# STAM binding protein (STAMBP), Bos taurus

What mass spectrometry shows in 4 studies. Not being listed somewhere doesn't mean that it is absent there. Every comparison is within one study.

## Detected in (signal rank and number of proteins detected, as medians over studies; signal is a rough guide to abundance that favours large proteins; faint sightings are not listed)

- myoblasts: no. 1900 of 4800 (1 study)
- submandibular gland: no. 1600 of 3100 (1 study)
- arcuate nucleus: no. 2700 of 4300 (1 study)
- kidney: no. 3000 of 5200 (1 study)

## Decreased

- conventional differentiation medium vs undifferentiated myoblasts in myoblast medium [primary bovine myoblast lines derived from skeletal muscle and expanded in culture]: 1.5x (n=2)